**Adgb, Androglobin in Mus musculus**

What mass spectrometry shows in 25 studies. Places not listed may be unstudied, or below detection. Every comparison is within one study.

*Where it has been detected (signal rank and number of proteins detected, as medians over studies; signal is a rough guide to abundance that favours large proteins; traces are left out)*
- CGR8 cells	#69 of 6000 (1 study)
- femur	#130 of 6200 (1 study)
- muscle-tendon junction	#120 of 3400 (1 study)
- tendon	#140 of 3600 (1 study)
- pelvis	#300 of 6100 (1 study)
- forearm bone	#310 of 6400 (1 study)
- calvaria	#660 of 4600 (1 study)
- MEF cells	#730 of 5100 (1 study)
- sperm	#1900 of 4600 (2 studies)
- round spermatids	#2400 of 6100 (2 studies, 2300 to 2400)
- NIH-3T3 cells	#2600 of 6800 (1 study)
- BMA3.1A7 cells	#2500 of 5500 (1 study)
- cortical GFP-negative cells	#2500 of 4700 (1 study)
- spermatocytes	#3000 of 7000 (1 study)
- testis	#2800 of 5500 (4 studies, 1600 to 3300)
- spermatogonia	#3400 of 7300 (1 study)
- brain endothelial cells	#3400 of 7200 (1 study)
- IMG microglial cells	#3900 of 8300 (1 study)
- J774A.1 cells	#3600 of 5900 (1 study)
- RAW264.7 cells	#3800 of 6200 (1 study)
- bone marrow-derived macrophages	#3500 of 5100 (1 study)
- lung	#5000 of 9400 (2 studies, 4500 to 5400)

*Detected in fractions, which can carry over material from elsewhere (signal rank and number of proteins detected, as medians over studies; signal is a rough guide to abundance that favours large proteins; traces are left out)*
- small intestinal epithelial cells, cytosol	#78 of 4900 (1 study)
- mesothelial cells, cytosol	#79 of 2600 (1 study)
- gonadal white adipocytes, culture medium	#140 of 6900 (1 study)
- mesothelial cells, membranes	#140 of 3700 (1 study)

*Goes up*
- CD3/CD28 stimulation for 48 h vs not stimulated, Foxk1 knockout — CD8+ T cells from wild-type mice — 3.1-fold (n=4)
- round spermatids vs late diplotene spermatocytes — sorted male germ cells from mouse testis — 2.5-fold (n=3)
- early pachytene vs zygotene spermatocytes — sorted male germ cells from mouse testis — 5.1-fold (n=3)

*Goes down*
- GATA-2 -77 enhancer mutant vs wild type — FACS-sorted blood progenitor cells from mice — 2.7-fold (n=3)
- zygotene vs leptotene spermatocytes — sorted male germ cells from mouse testis — 16-fold (n=3)
- Mov10l1 conditional knockout vs littermate control — testes of adult mice — 2.5-fold (n=5)
- NHWD870 (4 mg/kg, 3 weeks) vs untreated — testis of six-week-old male C57 mice — 1.7-fold (n=3)

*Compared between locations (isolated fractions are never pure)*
- GFP-positive interneurons vs GFP-negative cells, both from sham mice — Mus musculus — 2-fold higher (n=6)